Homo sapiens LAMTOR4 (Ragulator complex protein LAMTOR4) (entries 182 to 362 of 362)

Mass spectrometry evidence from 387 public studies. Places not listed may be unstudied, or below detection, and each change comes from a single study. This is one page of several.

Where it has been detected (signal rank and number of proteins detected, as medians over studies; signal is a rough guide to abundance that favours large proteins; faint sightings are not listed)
• hepatocytes [no. 3000 of 5200 (2 studies, 2400 to 3600)]
• foreskin fibroblasts [no. 2900 of 4800 (1 study)]
• CuFi-5 cells [no. 2500 of 3700 (1 study)]
• 293T cells [no. 3600 of 7600 (1 study)]
• HUVEC [no. 3600 of 7300 (4 studies, 2600 to 4500)]
• blood outgrowth endothelial cells [no. 3900 of 8300 (1 study)]
• A375 cells [no. 3600 of 7000 (6 studies, 2000 to 4500)]
• 293T cells (Homo sapiens with Severe acute respiratory syndrome coronavirus 2) [no. 3700 of 7600 (1 study)]
• MM1 cells [no. 3400 of 6400 (4 studies, 2900 to 3800)]
• Huh7 cells (Homo sapiens with Severe acute respiratory syndrome coronavirus 2) [no. 3700 of 7600 (1 study)]
• Jurkat cells [no. 3700 of 7500 (7 studies, 2100 to 4900)]
• Caco-2 cells [no. 3100 of 5000 (2 studies, 1100 to 5000)]
• patient-derived glioblastoma cells [no. 2800 of 4100 (1 study)]
• astrocytes (Homo sapiens with Human immunodeficiency virus 1 with Severe acute respiratory syndrome coronavirus 2) [no. 3200 of 5600 (1 study)]
• PANC-1 cells [no. 3800 of 7800 (3 studies, 3000 to 4300)]
• astrocytes (Homo sapiens with Severe acute respiratory syndrome coronavirus 2) [no. 3300 of 5600 (1 study)]
• MDA-MB-231 cells [no. 3500 of 6200 (7 studies, 2200 to 5100)]
• HK-2 cells (Homo sapiens with Severe acute respiratory syndrome coronavirus 2) [no. 2900 of 4300 (1 study)]
• acute myeloid leukemia cells [no. 2900 of 4300 (1 study)]
• U251 cells [no. 2900 of 4400 (2 studies, 2500 to 3400)]
• pancreatic duct-like organoids [no. 2900 of 4200 (1 study)]
• cortical organoids [no. 3300 of 5500 (2 studies, 2900 to 3700)]
• bone marrow mesenchymal stromal cells [no. 3400 of 5800 (1 study)]
• MelJuSo cells [no. 3700 of 6700 (1 study)]
• pelvis bone marrow [no. 3300 of 5500 (1 study)]
• HEK293 Flp-In cells [no. 4100 of 8400 (1 study)]
• iPSC-derived cardiac cells [no. 3700 of 6800 (1 study)]
• BJ-5ta cells [no. 3600 of 6400 (1 study)]
• proximal tubular epithelial cells [no. 3600 of 6400 (1 study)]
• aortic endothelial cells [no. 3600 of 6100 (2 studies, 2400 to 4800)]
• lung endothelial cells [no. 4200 of 8500 (1 study)]
• SK-N-BE(2) cells [no. 3700 of 6600 (2 studies, 3700 to 3800)]
• THP-1 cells (Homo sapiens with Semliki Forest virus) [no. 3300 of 4900 (1 study)]
• hepatic stellate cells [no. 3800 of 6400 (1 study)]
• skull [no. 3400 of 5100 (1 study)]
• KMS-34 cells [no. 3200 of 4700 (1 study)]
• peripheral blood mononuclear cells [no. 3700 of 5900 (2 studies, 2800 to 4500)]
• T-REx-293 cells [no. 4500 of 8900 (1 study)]
• lentoid bodies [no. 4500 of 8700 (1 study)]
• A549 cells [no. 4400 of 8200 (4 studies, 2900 to 5300)]
• Caco-2 cells (Homo sapiens with Severe acute respiratory syndrome coronavirus 2) [no. 3500 of 5200 (3 studies, 3100 to 5000)]
• cerebral cortex [no. 3800 of 6200 (2 studies, 3700 to 4000)]
• Ramos cells [no. 4000 of 6700 (2 studies, 3700 to 4300)]
• HFFF-TERT fibroblasts (Homo sapiens with Human betaherpesvirus 5) [no. 3900 of 6200 (1 study)]
• WM239A cells [no. 4200 of 7200 (1 study)]
• SKOV3-IP1 cells [no. 4000 of 6300 (1 study)]
• SU.86.86 cells [no. 4500 of 7900 (1 study)]
• ME-1 cells [no. 3900 of 5800 (1 study)]
• lymphoma cell lines [no. 4900 of 9100 (1 study)]
• retinal pigment epithelium [no. 4400 of 7100 (1 study)]
• GAMG cells [no. 4500 of 7400 (1 study)]
• ML-2 cells [no. 4100 of 5800 (1 study)]
• HMy2.C1R cells [no. 4700 of 7700 (1 study)]
• kidney endothelial cells [no. 4900 of 8500 (1 study)]
• cardiac endothelial cells [no. 4900 of 8400 (1 study)]
• Calu-3 cells [no. 4600 of 7400 (2 studies, 4300 to 4900)]
• BT-549 cells [no. 4700 of 7500 (1 study)]
• cultured cancer cells [no. 4900 of 8300 (1 study)]
• SKM-1 cells [no. 4200 of 6000 (1 study)]
• MD55A3 cells [no. 4800 of 7700 (1 study)]
• GSC456 glioblastoma stem cells [no. 4700 of 7000 (1 study)]
• liver metastasis [no. 4700 of 7000 (1 study)]
• NCI-H660 cells [no. 5600 of 9500 (1 study)]
• embryonic stem cells [no. 5500 of 9000 (3 studies, 940 to 6400)]
• prostate cancer organoids [no. 4900 of 7100 (1 study)]
• medulloblastoma [no. 5300 of 8200 (1 study)]
• brain endothelial cells [no. 5400 of 8500 (1 study)]
• A-498 cells [no. 5100 of 7400 (1 study)]
• iPSC-derived retinal pigment epithelium [no. 5100 of 7600 (1 study)]
• medulloblastoma tumor [no. 5400 of 8300 (1 study)]
• glioblastoma [no. 5500 of 8300 (2 studies, 4500 to 6500)]
• A549 cells (Homo sapiens with Influenza A virus) [no. 5600 of 8600 (1 study)]
• KYSE-270 cells [no. 5600 of 8300 (1 study)]
• COR-L24 cells [no. 5700 of 8500 (1 study)]
• LS180 cells [no. 6900 of 11000 (1 study)]
• MDA-MB-468 cells [no. 7000 of 11000 (1 study)]

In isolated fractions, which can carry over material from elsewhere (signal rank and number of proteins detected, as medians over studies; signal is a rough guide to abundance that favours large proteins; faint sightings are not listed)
• A549 cells, late endosomes (Homo sapiens with Influenza A virus) [no. 43 of 7200 (1 study)]
• NGP cells, plasma membrane [no. 44 of 5500 (1 study)]
• SK-N-AS cells, plasma membrane [no. 52 of 4400 (1 study)]
• Kelly cells, plasma membrane [no. 64 of 3400 (1 study)]
• K562 cells, mitochondria insoluble fraction [no. 64 of 2700 (1 study)]
• IMR-5 cells, plasma membrane [no. 99 of 4500 (1 study)]
• NB-EBC1 cells, plasma membrane [no. 120 of 5000 (1 study)]
• SK-N-BE(2)-C cells, plasma membrane [no. 150 of 4900 (1 study)]
• ARPE-19 cells, late endosomes [no. 120 of 2400 (1 study)]
• HEK293T cells, lysosomes [no. 160 of 2700 (1 study)]
• SH-SY5Y cells, plasma membrane [no. 210 of 4600 (1 study)]
• A549 cells, early endosomes (Homo sapiens with Influenza A virus) [no. 270 of 7400 (1 study)]
• NBL-S cells, plasma membrane [no. 260 of 4800 (1 study)]
• NLF cells, plasma membrane [no. 290 of 4300 (1 study)]
• ARPE-19 cells, early endosomes [no. 270 of 2600 (1 study)]
• HEK293F cells, microsomes [no. 400 of 3500 (1 study)]
• neuroblastoma xenograft, plasma membrane [no. 480 of 4300 (1 study)]
• THP-1 macrophages, lipid droplets [no. 360 of 1600 (1 study)]
• U2OS cells, mitochondrial membranes [no. 610 of 3600 (1 study)]
• U2OS cells, mitochondria-enriched membranes [no. 680 of 3900 (1 study)]
• C91/PL cells, virions (Homo sapiens with Human T-lymphotropic virus 1) [no. 540 of 2100 (1 study)]
• engineered vascular tissue, ECM-enriched extract (guanidine) [no. 1100 of 7800 (1 study)]
• K562 cells, mitochondria soluble fraction [no. 590 of 2200 (1 study)]
• IMR-90 cells, insoluble fraction [no. 1100 of 7300 (1 study)]
• HEK293T cells, mitochondria [no. 780 of 2800 (1 study)]
• engineered vascular tissue, soluble extract [no. 1400 of 8100 (1 study)]
• foreskin fibroblasts, nucleus [no. 1100 of 4500 (1 study)]
• IMR-90 cells, soluble fraction [no. 1400 of 7100 (1 study)]

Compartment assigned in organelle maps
• Golgi apparatus, including endosome and lysosome [HCC827 cells, MCF7 cells, NCI-H322 cells]
• lysosome [HEK293 cells, SGBS preadipocytes, iNeurons]

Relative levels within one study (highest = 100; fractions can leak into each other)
• hCMEC/D3 cells plasma membrane 100, hCMEC/D3 cells crude membranes 66, HBMEC/ciB cells plasma membrane 36, HBMEC/ciB cells crude membranes 30
• SK-MEL-3 cells 100, SH-4 cells 80, G-361 cells 74, SK-MEL-1 cells 74, down to RPMI-7951 cells 49
• TT cells 100, SU.86.86 cells 43, COR-L24 cells 23, KYSE-270 cells 19
• SNU-387 cells 100, PLC/PRF/5 cells 57, HLE cells 55, HLF cells 52, down to Hep3B cells 33
• SNU-387 cells 100, PH5CM-LTb1 cells 83, PH5CH-LTm cells 74, PLC/PRF/5 cells 57, down to Hep3B cells 33
• fractions of HEK293T cells: microsomes 100, whole 55, SEC61b-positive ER membrane vesicles 28
• fractions of MDA-MB-231 cells: large extracellular vesicles 100, small extracellular vesicles 62, blebbisomes 40, motile vesicles 27

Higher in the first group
• human 22Rv1 prostate cancer cells vs human RWPE-1 benign prostate epithelial cells; 22Rv1 prostate cancer cells vs benign RWPE-1 cells, both in MEM: 1.8x (n=3)
• human A549 cells; PR8 wild-type influenza A virus infection vs mock: 1.6x (n=6)
• primary human coronary artery endothelial cells cultured for 7 days; 1% O2 vs 20% O2 for 7 days: 1.6x (n=5)
• human neocortex-derived neuroepithelial stem cell cultures; 60 days of differentiation vs undifferentiated stem cells: 2.1x (n=3)
• human neocortex-derived neuroepithelial stem cell cultures; 90 days of differentiation vs undifferentiated stem cells: 2.6x (n=3)
• human neocortex-derived neuroepithelial stem cell cultures; 120 days of differentiation vs undifferentiated stem cells: 2.2x (n=2)
• human HCC827 lung adenocarcinoma cells; gefitinib-resistant HCC827/GR vs parental HCC827: 1.6x (n=3)
• human Flp-In T-REx HEK293 cells inducibly expressing V5-FLAG-tagged GCase or empty vector; E326K GCase overexpression vs empty vector: 1.4x (n=2)
• human HMC3 microglial cells; narciclasine (24 h) vs DMSO: 2.3x (n=3)
• human HMC3 microglial cells; Torin2 (24 h) vs DMSO: 3.3x (n=3)
• NP-40-insoluble fraction of human IMR90 lung fibroblasts; replicative senescent vs proliferative: 2x (n=4)
• NP-40-insoluble fraction of human IMR90 lung fibroblasts; replicative senescent vs proliferative, both ATP-supplemented: 1.6x (n=4)
• proliferative early-passage human IMR90 lung fibroblasts; Inflachromene (5 days) vs untreated: 1.9x (n=3)
• proliferative early-passage human IMR90 lung fibroblasts; hydrogen peroxide (2 h, lysed 24 h later) vs untreated: 1.6x (n=3)
• induced hepatocytes differentiated from human iPSCs in culture vs human induced pluripotent stem cells; induced hepatocytes vs iPSCs, both control: 1.5x (n=5)
• human iPSC-derived cardiomyocytes; day 60 vs day 5 of maturation, cTnC D65A mutant: 3.5x (n=3)
• human induced pluripotent stem cells differentiated into keratinocytes in culture; day 17 of differentiation vs day 0: 2.3x (n=5)
• human iPSC-derived microglia-like cells; 1000 nM PTN vs untreated: 1.6x (n=4)
• human JeKo-1 mantle cell lymphoma cells with CRISPR activation; CTL019 CAR-T cells (3 days) vs no CAR-T cells, non-targeting control: 2.2x (n=3)
• human LNCaP prostate cancer cells vs human RWPE-1 benign prostate epithelial cells; LNCaP prostate cancer cells vs benign RWPE-1 cells, both in MEM: 1.9x (n=3)
• human MCF7 breast cancer cells; long-term estrogen-deprived (LTED) cells in their own estrogen-free medium vs parental cells in normal medium: 1.5x (n=3)
• human MCF7 breast cancer cells; long-term estrogen deprivation vs parental regular medium: 1.5x (n=3)
• WHO grade I meningioma tumour tissue from patients; formalin-fixed paraffin-embedded vs fresh frozen preservation: 2.2x (n=8)
• primary human myotubes differentiated in culture from skeletal muscle myoblasts in serum-free medium; IGF1 supplementation vs none, day 3 of differentiation: 3.2x (n=4)
• primary human myotubes differentiated in culture from skeletal muscle myoblasts in serum-free medium; IGF1 supplementation vs none, day 5 of differentiation: 2.9x (n=4)
• primary human myotubes differentiated in culture from skeletal muscle myoblasts in serum-free medium; IGF1 supplementation vs none, day 10 of differentiation: 1.7x (n=4)
• primary human myotubes differentiated in culture from skeletal muscle myoblasts in serum-free medium; day 10 vs day 1 of differentiation, with IGF1: 6.5x (n=4)
• human PANC-1 pancreatic cancer cells; RMC-7977 (168 h) vs DMSO: 2.4x (n=3)
• human RD-ES Ewing sarcoma cells with doxycycline-inducible EWSR1-FLI1 shRNA; doxycycline-induced EWSR1-FLI1 knockdown vs untreated: 1.5x (n=3)
• human SH-SY5Y neuroblastoma cells; differentiation for 10 days vs undifferentiated, wild type: 2.1x (n=3)
• human UM-Chor1 chordoma cells expressing Cas9; TBXT-inhibiting DARPin D4 vs control DARPin E3_5, both with non-targeting sgRNA: 1.9x (n=3)
• human UM-Chor1 chordoma cells expressing Cas9; TBXT-inhibiting DARPin D4 vs control DARPin E3_5, both with IGFBP3 knockout: 1.6x (n=3)

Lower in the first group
• human Calu-3 lung adenocarcinoma cells; alpha variant SARS-CoV-2 (7 days) vs not infected: 1.3x (n=3)
• human FreeStyle 293-F (HEK293) suspension cells; AAV5 triple transfection (72 h) vs mock transfection: 1.9x (n=3)
• mitochondria isolated from human HEK293T cells; CRISTA (SMIM26) knockout vs scramble control: 1.9x (n=4)
• lysosomes purified from human HEK293T cells; LYSET knockout vs wild type: 2.1x (n=3)
• human induced pluripotent stem cells 201B7 vs human dermal fibroblasts HDF1388 in culture; iPSC 201B7 vs parental dermal fibroblasts: 5.1x (n=3)
• human Jurkat T cells; activation for 6 h vs unstimulated: 2.5x (n=3)
• human Jurkat T cells; activation for 18 h vs unstimulated: 2.2x (n=3)
• human MCF-7 breast cancer cells; human plasma-like medium vs conventional DMEM, both in 2D culture: quantified only in 2D conventional (n=4)
• human MCF7 breast cancer cells; tamoxifen-resistant (TAMR) vs parental, both serum-starved and unstimulated: 1.5x (n=3)
• human MIA PaCa-2 pancreatic cancer cells; hydroxychloroquine vs water control: quantified only in control (n=3)
• human POE Ewing sarcoma cells with doxycycline-inducible EWSR1-FLI1 shRNA; doxycycline-induced EWSR1-FLI1 knockdown vs untreated: 1.6x (n=3)
• human induced pluripotent stem cell-derived retinal pigment epithelium monolayers; 48 h after enzymatic dissociation vs undissociated monolayer: 1.3x (n=3)
• membrane protein fraction (Triton X-114 detergent phase) of human SHEP21N neuroblastoma cells; 50 nM IMP1088 for 18 h vs DMSO: 1.6x (n=3)

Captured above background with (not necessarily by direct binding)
• anti-HA immunoprecipitates from human ARPE19 cells with doxycycline-inducible CLN3-HA; CLN3-HA pull-down in complete medium vs control pull-down: quantified only in CLN3 basal (n=3)
• anti-HA immunoprecipitates from human ARPE19 cells with doxycycline-inducible CLN3-HA; CLN3-HA pull-down under starvation vs control pull-down: quantified only in CLN3 starved (n=3)
• anti-HA Lyso-IP from human ARPE19 cells; TMEM192-HA Lyso-IP of wild type cells vs cells without HA tag: 4.6x (n=4)
• streptavidin pull-downs of biotinylated proteins from human Flp-In T-REx 293 cells expressing TurboID fusions; TurboID-TMEM192 vs cytosolic TurboID-NES, both after starvation and replenishment: quantified only in TMEM192 replenished (n=3)
• lysosome immunoprecipitations from human 293T cells expressing tagged TMEM192; TMEM192-3xHA vs TMEM192-2xFLAG IP, in TECPR2 mutant cells: quantified only in MUT HA LysoIP (n=4)
• streptavidin pull-downs of APEX2-biotinylated proteins from human HEK293T cells; lysosomal APEX2 (LAMP1) vs cytosolic APEX2 (NES): 6.8x (n=3)
• streptavidin pull-downs of APEX2-biotinylated proteins from human HEK293T cells; late endosome/lysosome APEX2 (LAMTOR1) vs cytosolic APEX2 (NES): 4.6x (n=3)
• anti-HA pull-downs from FBXO31-knockout human HEK293T cells expressing HA-FBXO31(ΔF-box, D334N) vs FBXO31-knockout human HEK293T cells without HA-tagged bait, anti-HA pull-downs; HA-FBXO31(ΔF-box, D334N) pull-down vs no-bait control, untreated cells: 3.8x (n=3)
• primary high-grade serous ovarian cancer cells derived from patient ascites and cultured ex vivo; 3D spheres enriched for cancer stem cells vs adherent 2D culture: 2x (n=10)
• GFP-Trap pull-downs from transfected human RPE-1 cells; LAMTOR1-GFP pull-down vs GFP alone, in USP32 wild-type cells: 73x (n=3)

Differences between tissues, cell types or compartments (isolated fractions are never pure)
• Homo sapiens A549 cells; late vs early endosomes, infected without amphotericin B: 5.9x higher (n=3)
• Homo sapiens CD4+ T cells; nucleus vs cytosol, resting cells: 4.3x higher (n=3)
• Homo sapiens CD4+ T cells; membrane/organelle fraction vs cytosol, resting cells: 3.9x higher (n=3)
• Homo sapiens; cultured fibroblasts vs cultured keratinocytes: quantified only in keratinocytes (n=5)
• laser-capture microdissected formalin-fixed lung tissue from humans; fibroblastic foci vs IPF alveoli: 1.9x lower (n=12)
• Homo sapiens; foreskin fibroblasts vs HS980 embryonic stem cells: 1.3x higher (n=3)
• Homo sapiens foreskin fibroblasts; nuclear vs cytoplasmic fraction, mock-infected: 7x higher (n=3)
• Homo sapiens plasma membrane; HBMEC/ciB vs hCMEC/D3 plasma membrane: 2.7x lower (n=3)
• human HEK293T cells expressing cleavable epitope-tagged SEC61b; microsomes vs cell lysate: 1.7x higher (n=3)
• Homo sapiens; HepG2 cells vs PH5CH hepatocytes: 1.5x lower (n=3)
• extracellular vesicles from human MDA-MB-231 breast cancer cells; MoVes vs small EVs: 2.2x lower (n=3)
• human neural stem cells; nucleus vs whole cell input: 1.6x lower (n=4)
• Homo sapiens; SCC-25 cells vs HSC-6 cells: 1.6x higher (n=3)